# Geminin (GMNN), Homo sapiens (entries 1 to 151 of 302)

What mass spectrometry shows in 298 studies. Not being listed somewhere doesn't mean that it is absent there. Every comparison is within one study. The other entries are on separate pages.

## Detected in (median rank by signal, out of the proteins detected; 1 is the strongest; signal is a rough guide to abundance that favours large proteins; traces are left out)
hematopoietic stem cells: rank 990 of 3500 (1 study)
Flp-In T-REx 293 cells: rank 1700 of 8300 (1 study)
HLE-B3 cells: rank 1300 of 4600 (1 study)
HEK293 Flp-In cells: rank 2000 of 8400 (1 study)
imBMEP-A cells: rank 1400 of 3500 (1 study)
BeWo b30 cells: rank 1600 of 4000 (1 study)
prostate cancer cells: rank 2100 of 5800 (2 studies, 570 to 3600)
iPSC-derived midbrain progenitor cells: rank 2300 of 6700 (1 study)
tumor pericytes: rank 2100 of 5600 (1 study)
U937 cells: rank 2300 of 6400 (3 studies, 1600 to 2800)
SUP-T1 cells: rank 1500 of 2700 (2 studies, 1400 to 1700)
MAST109 cells: rank 2800 of 8700 (1 study)
AC16 cells: rank 2500 of 6500 (2 studies, 2200 to 2900)
HEK293T cells: rank 2500 of 6100 (30 studies, middle half 1800 to 3400)
HEL cells: rank 2400 of 5500 (1 study)
Mast97 cells: rank 3100 of 8700 (1 study)
HAP1 cells: rank 2800 of 7100 (9 studies, middle half 2600 to 3200)
HepG2 cells: rank 3000 of 7900 (4 studies, 2100 to 3800)
lymphoma cell lines: rank 3200 of 9100 (1 study)
K562 cells: rank 2800 of 6500 (18 studies, middle half 2200 to 3500)
SW480 cells: rank 3100 of 7900 (5 studies, 2800 to 4200)
QBI-293 cells: rank 3000 of 7000 (1 study)
SCC61 cells: rank 2000 of 3300 (1 study)
NALM-6 cells: rank 3200 of 8100 (1 study)
HEK293 cells: rank 3000 of 7100 (28 studies, middle half 2400 to 3600)
MOLM-13 cells: rank 2900 of 6600 (2 studies, 1700 to 4200)
Flp-In 293 cells: rank 3200 of 7700 (1 study)
Huh7 xenograft tumor (Homo sapiens with Mus musculus): rank 2400 of 4400 (1 study)
SK-MEL-2 cells: rank 3000 of 6600 (1 study)
EGI-1 cells: rank 2800 of 5800 (1 study)
neural progenitor cells: rank 3200 of 7500 (2 studies, 2700 to 3700)
OVCAR-8 cells: rank 3100 of 6600 (1 study)
HL-60 cells: rank 2600 of 4600 (2 studies, 2200 to 2900)
T-REx-293 cells: rank 3200 of 7100 (2 studies, 2800 to 3600)
Jurkat cells: rank 3200 of 7000 (10 studies, middle half 2600 to 3700)
U1 cells (Homo sapiens with Human immunodeficiency virus 1): rank 3100 of 6400 (1 study)
trophectoderm-like cells: rank 3600 of 8600 (1 study)
induced pluripotent stem cells: rank 3400 of 7800 (12 studies, middle half 2900 to 3800)
PANC-1 cells: rank 3400 of 7800 (3 studies, 2500 to 4000)
embryonic stem cells: rank 3600 of 8100 (4 studies, 2300 to 4100)
SEM cells: rank 3600 of 8100 (1 study)
LX-2 cells: rank 3400 of 7300 (2 studies, 2700 to 4100)
H460 cells: rank 3300 of 6500 (1 study)
NCI-H2030 cells: rank 3600 of 7900 (1 study)
embryoid bodies: rank 3500 of 7200 (1 study)
MOLT-4 cells: rank 3300 of 6100 (1 study)
SH-SY5Y cells: rank 3900 of 8700 (7 studies, 3700 to 5000)
KCNR cells: rank 3900 of 8700 (1 study)
Ishikawa cells: rank 3500 of 6800 (1 study)
MDA-MB-231 cells: rank 3300 of 6000 (8 studies, middle half 3000 to 4300)
NCI-H660 cells: rank 4200 of 9500 (1 study)
Ramos cells: rank 3600 of 6600 (3 studies, 2400 to 4400)
iPSC-derived cardiomyocyte differentiation culture: rank 2900 of 4400 (1 study)
SK-N-BE(2) cells: rank 3600 of 6600 (2 studies, 3300 to 3800)
GP2d cells: rank 3600 of 6700 (1 study)
LP-1 cells: rank 4000 of 8100 (1 study)
MM.1S cells: rank 3900 of 7600 (2 studies, 3000 to 4800)
WaGa cells (Homo sapiens with Merkel cell polyomavirus): rank 2900 of 4200 (1 study)
MDA-MB-468 cells: rank 4200 of 8800 (2 studies, 4100 to 4300)
stem cell-derived cerebral organoids: rank 3300 of 5600 (1 study)
iPSC-derived neurons: rank 3600 of 6300 (2 studies, 2300 to 4800)
LM2 cells: rank 3900 of 7400 (1 study)
CD8+ CAR-T cells: rank 3600 of 6400 (1 study)
SK-N-BE(2) cells (Homo sapiens with Human alphaherpesvirus 3): rank 3400 of 5600 (1 study)
BLM cells: rank 4000 of 7700 (1 study)
HCT116 cells: rank 4100 of 7800 (9 studies, middle half 3300 to 4700)
SW620 cells: rank 4000 of 7300 (2 studies, 3000 to 4900)
colorectal tumor: rank 4700 of 10000 (1 study)
RC-K8 cells: rank 4200 of 7800 (1 study)
SK-MEL-147 cells: rank 4200 of 8000 (1 study)
HFFF-TERT fibroblasts (Homo sapiens with Human betaherpesvirus 5): rank 3700 of 6200 (1 study)
OPM-2 cells: rank 4300 of 8100 (1 study)
SUM159PT cells: rank 3700 of 6000 (2 studies, 3600 to 3800)
umbilical vein endothelial cells: rank 3900 of 6700 (1 study)
T-ALL cells: rank 4200 of 7500 (1 study)
PC-3 cells: rank 4200 of 7700 (2 studies, 4000 to 4500)
neural stem cells: rank 4400 of 8400 (2 studies, 3800 to 5000)
UM-UC-3 cells: rank 3500 of 5200 (1 study)
Calu-3 cells (Homo sapiens with Severe acute respiratory syndrome coronavirus 2): rank 4300 of 7500 (2 studies, 3600 to 4900)
LNCaP cells: rank 4400 of 7800 (2 studies, 4300 to 4500)
HMC3 cells: rank 4500 of 8100 (2 studies, 4100 to 4900)
293T cells (Homo sapiens with Severe acute respiratory syndrome coronavirus 2): rank 4300 of 7600 (1 study)
293T cells: rank 4400 of 7600 (1 study)
A2780 cells: rank 4400 of 7600 (2 studies, 3500 to 5300)
A549 cells: rank 4400 of 7400 (6 studies, 3400 to 6400)
LPS141 cells: rank 4600 of 8200 (1 study)
MelJuSo cells: rank 4200 of 6700 (1 study)
osteosarcoma cells: rank 4400 of 7100 (1 study)
MV4-11 cells: rank 4400 of 7000 (4 studies, 2700 to 5600)
BE(2)-C cells: rank 4600 of 7400 (1 study)
ovarian clear cell carcinoma cells: rank 4200 of 6100 (1 study)
HUVEC-CS cells: rank 4100 of 5900 (1 study)
MD55A3 cells: rank 4700 of 7700 (1 study)
HT-29 cells: rank 4900 of 8300 (4 studies, 3500 to 6300)
KM12SM cells: rank 4400 of 6700 (1 study)
KBM-7 cells: rank 4700 of 7500 (1 study)
RKO cells: rank 4700 of 7200 (2 studies, 4200 to 5100)
Huh7 cells: rank 5000 of 8200 (5 studies, 2100 to 6100)
Merkel cell carcinoma xenograft tumor (Homo sapiens with Mus musculus): rank 5700 of 11000 (1 study)
cultured cancer cells: rank 5100 of 8300 (1 study)
A375 cells: rank 4800 of 7400 (4 studies, 3300 to 5300)
AML cells: rank 4500 of 6600 (1 study)
1321N1 cells: rank 5900 of 11000 (1 study)
A431 cells: rank 5100 of 8000 (2 studies, 4800 to 5300)
giant cell tumor of bone cells: rank 4800 of 7000 (1 study)
Caco-2 cells: rank 4800 of 7100 (2 studies, 4700 to 4900)
MEL202 R625G-DEG cells: rank 5100 of 7900 (1 study)
Caco-2 cells (Homo sapiens with Severe acute respiratory syndrome coronavirus 2): rank 4900 of 7400 (1 study)
SNU-C5 cells: rank 5100 of 8000 (1 study)
KYSE-270 cells: rank 5200 of 8300 (1 study)
Huh7 cells (Homo sapiens with Severe acute respiratory syndrome coronavirus 2): rank 5100 of 7600 (1 study)
MIA PaCa-2 cells: rank 4800 of 7000 (1 study)
MEG-01 cells: rank 5000 of 7400 (1 study)
MCF10A cells: rank 5300 of 8400 (2 studies, 5100 to 5600)
SNU-C5 cells (Homo sapiens with Escherichia coli): rank 5600 of 9100 (1 study)
U2OS cells: rank 5300 of 8300 (4 studies, 3700 to 6300)
NCI-H1975 cells: rank 5200 of 7900 (1 study)
MCF7 cells: rank 5100 of 7300 (5 studies, 3000 to 5500)
OCI-Ly1 cells: rank 5300 of 7900 (1 study)
foreskin fibroblasts: rank 5600 of 8800 (1 study)
LS1034 cells: rank 5300 of 7900 (1 study)
SK-MEL-28 cells: rank 6300 of 11000 (1 study)
BT-20 cells: rank 5500 of 8100 (1 study)
LS180 cells: rank 6300 of 11000 (1 study)
COR-L24 cells: rank 5600 of 8500 (1 study)
JJN-3 cells: rank 5900 of 8400 (1 study)
DLD-1 cells: rank 6300 of 9300 (2 studies, 5900 to 6700)

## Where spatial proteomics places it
cytosol, including cytoskeleton: HCC827 cells, NCI-H322 cells
nucleus: Flp-In 293 cells, HEK293 cells

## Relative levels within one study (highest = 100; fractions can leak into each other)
haematopoietic and lymphoid cancer cell lines 100, urinary tract cancer cells 45, breast cancer cell lines 42, skin cancer cell lines 41, down to pleura cancer cell lines 11
HCC70 cells 100, LCC2 cells 90, HCC1937 cells 83, HCC1187 cells 79, down to SK-BR-3 cells 49
CAL-51 cells 100, HCC38 cells 75, SUM149PT cells 74, MDA-MB-157 cells 74, down to HCC1419 cells 40
MDA-MB-468 cells 100, BT-549 cells 74, HCC1599 cells 73, HCC1937 cells 67, down to SUM185PE cells 37
induced pluripotent stem cells 100, embryoid bodies 98, foreskin fibroblasts 18
induced pluripotent stem cells 100, HT-29 cells 78, RKO cells 52
embryonic stem cells 100, embryoid bodies 51, foreskin fibroblasts 33
embryonic stem cells 100, embryoid bodies 46, foreskin fibroblasts 34
HEK293T cells 100, Jurkat cells 69, SK-N-AS cells 45, CAL-33 cells 25
HEK293T cells 100, HCT116 cells 37, U2OS cells 22, RPE1 cells 18
PH5CH hepatocytes 100, Hep3B cells 77, HLF cells 58, HuH-6 cells 55, down to SNU-182 cells 12
K562 cells 100, NCI-H2030 cells 96, SK-MEL-2 cells 74, BLM cells 73, down to MCF7 cells 36
PH5CH-LTm cells 100, PH5CM-LTb1 cells 87, PH5CH cells 82, Hep3B cells 63, down to SNU-182 cells 10
fractions of HEK293T cells: whole 100, microsomes 68, REEP5-positive ER membrane vesicles 44

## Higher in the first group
gemcitabine (20 nM, 24 h) vs untreated [human A375 melanoma cells]: 2.3x (n=3)
NS1 G184R vs NS1 G184 virus (F103/M106 background) [human A549 cells]: quantified only in FM G184R (n=6)
EBV infection (2 days) vs uninfected [primary B cells isolated from human peripheral blood and cultured]: 6.6x (n=3)
EBV infection (4 days) vs uninfected [primary B cells isolated from human peripheral blood and cultured]: 10x (n=3)
EBV infection (7 days) vs uninfected [primary B cells isolated from human peripheral blood and cultured]: 10x (n=3)
EBV infection (14 days) vs uninfected [primary B cells isolated from human peripheral blood and cultured]: 11x (n=3)
EBV infection (28 days) vs uninfected [primary B cells isolated from human peripheral blood and cultured]: 11x (n=3)
alpha variant SARS-CoV-2 (7 days) vs not infected [human Calu-3 lung adenocarcinoma cells]: 1.4x (n=3)